**Proteins in dog cecal mucus [1-273 of 2737]**

Here, mucus was scraped from the whole cecum of dogs from a research colony and a private household, soon after death. The colony animal's tissue spent several hours in cold buffer before collection. Scraped mucus carries epithelial cells and secreted immune proteins as well as the mucus gel.

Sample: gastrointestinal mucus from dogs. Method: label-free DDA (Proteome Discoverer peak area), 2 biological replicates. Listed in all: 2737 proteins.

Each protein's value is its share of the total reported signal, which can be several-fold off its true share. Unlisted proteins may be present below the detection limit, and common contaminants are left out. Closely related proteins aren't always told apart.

1. CA1 (Carbonic anhydrase)  4.4%
2. ACTG1 (Uncharacterized protein)  2.7%
3. QDPR (Quinoid dihydropteridine reductase)  2.7%
4. LOC609402 (Uncharacterized protein)  2.7%
5. AFP (Serum albumin)  2.4%
6. ACTA2 (Actin alpha 2, smooth muscle)  2.4%
7. ACTBL2 (Actin beta like 2)  1.5%
8. LOC100855540 (Uncharacterized protein)  1.3%
9. H4C7 (Histone H4)  1.2%
10. PPIE (Peptidyl-prolyl cis-trans isomerase E)  1%
11. LOC100687054 (Ig-like domain-containing protein)  0.97%
12. J9P9J6 (Uncharacterized protein)  0.91%
13. H2BC13 (Histone H2B)  0.86%
14. A0A5F4BU46 (Histone H2B)  0.82%
15. FABP1 (FABP domain-containing protein)  0.82%
16. LOC478220 (Peptidase S1 domain-containing protein)  0.81%
17. L7N0F2 (Ig-like domain-containing protein)  0.8%
18. A0A5F4BVD1 (Uncharacterized protein)  0.8%
19. KRT18 (IF rod domain-containing protein)  0.74%
20. ABCF2 (Histone H2B)  0.73%
21. CLCA1 (Chloride channel accessory 1)  0.7%
22. SULT1C3 (Sulfotransferase)  0.69%
23. F1PK62 (Peptidyl-prolyl cis-trans isomerase)  0.67%
24. IGKC (Immunoglobulin kappa constant)  0.64%
25. ATP5F1B (ATP synthase subunit beta)  0.64%
26. SELENBP1 (Selenium binding protein 1)  0.62%
27. ATP1A1 (Sodium/potassium-transporting ATPase subunit alpha)  0.62%
28. DMBT1 (Deleted in malignant brain tumors 1)  0.61%
29. LDHA (L-lactate dehydrogenase)  0.61%
30. GSTP1 (Uncharacterized protein)  0.6%
31. ATP5F1A (ATP synthase subunit alpha)  0.58%
32. ANPEP (Aminopeptidase)  0.58%
33. MDH2 (Malate dehydrogenase)  0.53%
34. CDH17 (Cadherin 17)  0.51%
35. E2RH46 (Uncharacterized protein)  0.5%
36. LOC476006 (Uncharacterized protein)  0.5%
37. ATP1A3 (Sodium/potassium-transporting ATPase subunit alpha)  0.48%
38. PKM (Pyruvate kinase)  0.48%
39. ANXA2 (Annexin)  0.46%
40. A0A5F4C4W3 (Uncharacterized protein)  0.46%
41. HSPA8 (Heat shock protein family A (Hsp70) member 8)  0.46%
42. IGHM (Immunoglobulin heavy constant mu)  0.45%
43. HSPA2 (Heat shock protein family A (Hsp70) member 2)  0.44%
44. MYL6 (Uncharacterized protein)  0.44%
45. H2AC18 (Histone H2A)  0.4%
46. CFL1 (Cofilin 1)  0.4%
47. LOC100856515 (PKS_ER domain-containing protein)  0.4%
48. ZG16 (Zymogen granule protein 16)  0.4%
49. PRSS2 (Peptidase S1 domain-containing protein)  0.37%
50. PFN1 (Profilin)  0.36%
51. HSPA1L (Heat shock protein family A (Hsp70) member 1 like)  0.36%
52. AGR2 (Anterior gradient 2, protein disulphide isomerase family member)  0.35%
53. SQOR (Pyr_redox_2 domain-containing protein)  0.35%
54. JCHAIN (Joining chain of multimeric IgA and IgM)  0.35%
55. ETHE1 (ETHE1 persulfide dioxygenase)  0.34%
56. COX4I1 (Cytochrome c oxidase subunit 4I1)  0.33%
57. LOC477441 (Glyceraldehyde-3-phosphate dehydrogenase)  0.33%
58. COX5B (Cytochrome c oxidase subunit 5B)  0.33%
59. RPS27A (Ubiquitin-like domain-containing protein)  0.33%
60. LGALS2 (Galectin)  0.33%
61. H2AZ2 (Histone H2A)  0.32%
62. ALDOA (Fructose-bisphosphate aldolase)  0.31%
63. H2AX (Histone H2A)  0.31%
64. J9PAA1 (14_3_3 domain-containing protein)  0.3%
65. HSPA5 (Heat shock protein family A (Hsp70) member 5)  0.3%
66. LAP3 (Leucine aminopeptidase 3)  0.29%
67. J9P5N8 (Gp_dh_N domain-containing protein)  0.29%
68. PRDX1 (Peroxiredoxin)  0.28%
69. HIST2H2AB (Histone H2A)  0.28%
70. PIGR (Uncharacterized protein)  0.28%
71. VDAC2 (Voltage dependent anion channel 2)  0.27%
72. EPCAM (Epithelial cell adhesion molecule)  0.26%
73. CPA3 (Carboxypeptidase B)  0.26%
74. MAPKAPK5 (MAPK activated protein kinase 5)  0.26%
75. ATP1A4 (Sodium/potassium-transporting ATPase subunit alpha)  0.25%
76. J9NWG3 (Histone H2B)  0.25%
77. VIL1 (Villin 1)  0.25%
78. AOC1 (Amine oxidase)  0.25%
79. A0A5F4CTJ2 (L-lactate dehydrogenase)  0.25%
80. ATP1B1 (Sodium/potassium-transporting ATPase subunit beta)  0.24%
81. PDIA3 (Protein disulfide-isomerase)  0.23%
82. A0A5F4CSF0 (Ig-like domain-containing protein)  0.23%
83. COX5A (Cytochrome c oxidase subunit 5A, mitochondrial)  0.22%
84. H9GWA3 (Uncharacterized protein)  0.22%
85. MEP1A (Meprin A subunit)  0.22%
86. ACTN4 (Actinin alpha 4)  0.22%
87. TAGLN2 (Transgelin)  0.22%
88. ACO2 (Aconitate hydratase, mitochondrial)  0.21%
89. TPI1 (Triosephosphate isomerase)  0.21%
90. CPA1 (Carboxypeptidase A1)  0.2%
91. LGALS4 (Galectin)  0.2%
92. LOC106560188 (Gp_dh_N domain-containing protein)  0.2%
93. PRDX6 (Peroxiredoxin)  0.2%
94. PLS1 (Plastin 1)  0.2%
95. G1K268 (Uncharacterized protein)  0.2%
96. MYH9 (Myosin-9)  0.19%
97. A0A5F4D839 (Gp_dh_N domain-containing protein)  0.19%
98. BSG (Basigin)  0.19%
99. HSP90AB1 (Heat shock protein 90 alpha family class B member 1)  0.19%
100. A0A5F4D3E6 (Ig-like domain-containing protein)  0.19%
101. HADHB (Uncharacterized protein)  0.18%
102. A0A5F4BYJ5 (Uncharacterized protein)  0.18%
103. GSN (Gelsolin)  0.18%
104. SLC25A5 (Solute carrier family 25 member 5)  0.18%
105. CKMT1A (Uncharacterized protein)  0.18%
106. SLC25A6 (Solute carrier family 25 member 6)  0.18%
107. ACTN1 (Actinin alpha 1)  0.18%
108. E2QZT7 (14_3_3 domain-containing protein)  0.18%
109. A0A5F4D0Q5 (Gp_dh_N domain-containing protein)  0.17%
110. J9NYH5 (Uncharacterized protein)  0.17%
111. KRT42 (IF rod domain-containing protein)  0.17%
112. LOC478196 (Peptidase S1 domain-containing protein)  0.17%
113. MDH1 (Malate dehydrogenase)  0.17%
114. TF (Transferrin)  0.17%
115. TKT (Transketolase)  0.17%
116. SERPINB1 (Serpin family B member 1)  0.16%
117. J9NWJ5 (Thioredoxin)  0.16%
118. PRDX2 (Peroxiredoxin)  0.16%
119. CFL2 (Cofilin 2)  0.16%
120. J9P7L3 (Peroxiredoxin)  0.16%
121. CALR (Calreticulin)  0.16%
122. UQCRH (Cytochrome b-c1 complex subunit 6)  0.16%
123. ATP1B3 (Sodium/potassium-transporting ATPase subunit beta)  0.16%
124. KRT20 (Keratin 20)  0.16%
125. ARF3 (Uncharacterized protein)  0.16%
126. UQCRC2 (Ubiquinol-cytochrome c reductase core protein 2)  0.15%
127. YWHAQ (14_3_3 domain-containing protein)  0.15%
128. GALK1 (Galactokinase)  0.15%
129. H3-3A (Histone H3)  0.15%
130. PKLR (Pyruvate kinase)  0.15%
131. LOC475521 (Peptidase S1 domain-containing protein)  0.15%
132. YWHAB (Tyrosine 3-monooxygenase/tryptophan 5-monooxygenase activation protein beta)  0.15%
133. MYH14 (Myosin heavy chain 14)  0.15%
134. YWHAE (Tyrosine 3-monooxygenase/tryptophan 5-monooxygenase activation protein epsilon)  0.15%
135. J9NV90 (Pyruvate kinase)  0.14%
136. YWHAH (Tyrosine 3-monooxygenase/tryptophan 5-monooxygenase activation protein eta)  0.14%
137. EZR (FERM domain-containing protein)  0.14%
138. HADHA (Hydroxyacyl-CoA dehydrogenase trifunctional multienzyme complex subunit alpha)  0.14%
139. ACADM (Acyl-CoA dehydrogenase medium chain)  0.14%
140. CSNK1G1 (Peptidyl-prolyl cis-trans isomerase)  0.14%
141. ACADVL (Acyl-CoA dehydrogenase very long chain)  0.14%
142. PGK1 (Phosphoglycerate kinase)  0.14%
143. P4HB (Protein disulfide-isomerase)  0.14%
144. ALPI (Alkaline phosphatase)  0.14%
145. ARHGDIA (Rho GDP dissociation inhibitor alpha)  0.13%
146. ATP4A (Sodium/potassium-transporting ATPase subunit alpha)  0.13%
147. VDAC1 (Voltage dependent anion channel 1)  0.13%
148. HSP90B1 (Endoplasmin)  0.13%
149. A0A5F4CRU2 (Ig-like domain-containing protein)  0.13%
150. CDH1 (Cadherin-1)  0.13%
151. HSPA9 (Stress-70 protein, mitochondrial)  0.13%
152. MYL12B (Uncharacterized protein)  0.13%
153. CALM3 (Calmodulin)  0.12%
154. ANXA4 (Annexin)  0.12%
155. PLS3 (Plastin 3)  0.12%
156. A0A5F4CHX9 (ELFV_dehydrog domain-containing protein)  0.12%
157. CLCA4 (Chloride channel accessory 4)  0.12%
158. F1PPD7 (Glutamate dehydrogenase)  0.12%
159. CLTC (Clathrin heavy chain)  0.12%
160. ALDH1B1 (Aldehyde dehydrogenase 1 family member B1)  0.12%
161. PON2 (Serum paraoxonase/arylesterase 2)  0.12%
162. LMNA (Uncharacterized protein)  0.12%
163. KLK1 (Peptidase S1 domain-containing protein)  0.12%
164. UQCRC1 (Ubiquinol-cytochrome c reductase core protein 1)  0.12%
165. ATP12A (Sodium/potassium-transporting ATPase subunit alpha)  0.11%
166. PGAM1 (Phosphoglycerate mutase)  0.11%
167. MYL9 (Myosin light chain 9)  0.11%
168. DBI (Acyl-CoA-binding protein)  0.11%
169. SI (Sucrase-isomaltase)  0.11%
170. GPA33 (Glycoprotein A33)  0.11%
171. E2RHH8 (ATP synthase subunit d, mitochondrial)  0.11%
172. A0A5F4C6Z8 (Ribos_L4_asso_C domain-containing protein)  0.11%
173. YWHAG (Tyrosine 3-monooxygenase/tryptophan 5-monooxygenase activation protein gamma)  0.11%
174. PEBP1 (Phosphatidylethanolamine-binding protein 1)  0.11%
175. E2R4C5 (Uncharacterized protein)  0.11%
176. TPM3 (Tropomyosin 3)  0.11%
177. RPSA (40S ribosomal protein SA)  0.11%
178. ALDH1A1 (Aldedh domain-containing protein)  0.11%
179. AVIL (Advillin)  0.11%
180. HSP90AA1 (Heat shock protein 90 alpha family class A member 1)  0.11%
181. MUC13 (Mucin 13, cell surface associated)  0.1%
182. A0A5F4C1C4 (Uncharacterized protein)  0.1%
183. EPPK1 (Uncharacterized protein)  0.1%
184. ANXA8L1 (Annexin)  0.1%
185. FKBP1A (Peptidylprolyl isomerase)  0.1%
186. LOC102151342 (ATP synthase subunit d, mitochondrial)  0.1%
187. MAOA (Amine oxidase)  0.1%
188. ATP5PB (ATP synthase peripheral stalk-membrane subunit b)  0.099%
189. ALDOC (Fructose-bisphosphate aldolase)  0.099%
190. A0A5F4BSW0 (Uncharacterized protein)  0.098%
191. F1PKU9 (COX6C domain-containing protein)  0.098%
192. MSN (Moesin)  0.098%
193. RDX (Radixin)  0.098%
194. ATP5F1C (ATP synthase subunit gamma)  0.098%
195. PLEC (Plectin)  0.098%
196. MYH11 (Myosin heavy chain 11)  0.097%
197. ACTN2 (Actinin alpha 2)  0.097%
198. CANX (Calnexin)  0.097%
199. CAP1 (Adenylyl cyclase-associated protein)  0.096%
200. STOM (Stomatin)  0.095%
201. A0A5F4C2R6 (Ig-like domain-containing protein)  0.094%
202. AHCY (Adenosylhomocysteinase)  0.094%
203. CS (Citrate synthase)  0.093%
204. RPLP2 (Uncharacterized protein)  0.093%
205. A0A5F4CLB9 (Ig-like domain-containing protein)  0.092%
206. TPM1 (Tropomyosin 1)  0.092%
207. LOC106557476 (Tubulin alpha chain)  0.091%
208. EEF2 (Eukaryotic translation elongation factor 2)  0.091%
209. LCP1 (Lymphocyte cytosolic protein 1)  0.091%
210. PDIA6 (Protein disulfide isomerase family A member 6)  0.09%
211. TSPAN8 (Tetraspanin)  0.09%
212. MAOB (Amine oxidase)  0.089%
213. DPP4 (Dipeptidyl peptidase 4)  0.088%
214. RPS8 (40S ribosomal protein S8)  0.088%
215. SLC25A3 (Uncharacterized protein)  0.088%
216. A0A5F4C335 (Ig-like domain-containing protein)  0.088%
217. PNP (Purine nucleoside phosphorylase)  0.087%
218. ACAT1 (Acetyl-CoA acetyltransferase 1)  0.086%
219. MEP1B (Meprin A subunit)  0.085%
220. GSTO1 (Glutathione S-transferase omega 1)  0.085%
221. RPS26 (40S ribosomal protein S26)  0.085%
222. FLNB (Filamin B)  0.085%
223. PRDX3 (Peroxiredoxin)  0.085%
224. LOC106558887 (Ribosomal_L23eN domain-containing protein)  0.084%
225. ARF4 (ADP ribosylation factor 4)  0.084%
226. SLC25A4 (Solute carrier family 25 member 4)  0.083%
227. MGAM (Maltase-glucoamylase)  0.082%
228. XPNPEP2 (X-prolyl aminopeptidase 2)  0.082%
229. NT5C3A (5'-nucleotidase)  0.08%
230. TPM2 (Tropomyosin 2)  0.08%
231. ME2 (Malic enzyme)  0.08%
232. TPM4 (Tropomyosin 4)  0.078%
233. HADH (Hydroxyacyl-CoA dehydrogenase)  0.078%
234. SH3BGRL3 (SH3 domain binding glutamate rich protein like 3)  0.078%
235. COQ10B (Coenzyme Q10B)  0.077%
236. C1QBP (Complement C1q binding protein)  0.077%
237. CTRL (Chymotrypsin like)  0.076%
238. F1PRB0 (IF rod domain-containing protein)  0.076%
239. RAB1A (Ras-related protein Rab-1A)  0.076%
240. HSPD1 (60 kDa heat shock protein, mitochondrial)  0.076%
241. MPST (Mercaptopyruvate sulfurtransferase)  0.076%
242. GNG12 (Guanine nucleotide-binding protein subunit gamma)  0.075%
243. LOC479922 (Alpha-amylase)  0.075%
244. HNRNPA2B1 (Heterogeneous nuclear ribonucleoprotein A2/B1)  0.075%
245. RPL27A (Ribosomal_L18e/L15P domain-containing protein)  0.074%
246. RPL7A (60S ribosomal protein L7a)  0.074%
247. A0A5F4D567 (Uncharacterized protein)  0.073%
248. RPL18 (Ribosomal protein L18)  0.073%
249. GC (GC vitamin D binding protein)  0.073%
250. ARF5 (ADP ribosylation factor 5)  0.072%
251. ANXA11 (Annexin)  0.072%
252. CD79A (Uncharacterized protein)  0.071%
253. GPI (Glucose-6-phosphate isomerase)  0.071%
254. RPL11 (Ribosomal protein L11)  0.071%
255. DPEP1 (Dipeptidase)  0.07%
256. ETFA (Electron transfer flavoprotein subunit alpha)  0.07%
257. WDR1 (WD repeat domain 1)  0.07%
258. RPL7 (Uncharacterized protein)  0.07%
259. GDI2 (Rab GDP dissociation inhibitor)  0.069%
260. GDI1 (Rab GDP dissociation inhibitor)  0.069%
261. LOC482600 (ATP synthase subunit d, mitochondrial)  0.069%
262. A0A5F4D5V0 (Uncharacterized protein)  0.069%
263. A0A5F4C2K9 (Rab GDP dissociation inhibitor)  0.068%
264. GFPT1 (Glutamine--fructose-6-phosphate transaminase 1)  0.067%
265. PDIA4 (Protein disulfide-isomerase A4)  0.067%
266. ARPC4 (Actin-related protein 2/3 complex subunit 4)  0.067%
267. PAPSS2 (3'-phosphoadenosine 5'-phosphosulfate synthase 2)  0.066%
268. TRAP1 (TNF receptor associated protein 1)  0.066%
269. CAPZB (F-actin-capping protein subunit beta)  0.066%
270. J9P051 (GTP_EFTU_D3 domain-containing protein)  0.066%
271. EEF1G (Uncharacterized protein)  0.066%
272. DLA88 (Ig-like domain-containing protein)  0.065%
273. RPS24 (40S ribosomal protein S24)  0.065%

Carbonic anhydrase 1, a characteristic large-bowel epithelial enzyme, heads the list. Immunoglobulin chains (kappa constant, IgM heavy chain) and DMBT1 point to mucosal immune secretions. Serum albumin ranks high too, suggesting some plasma in the scrapings.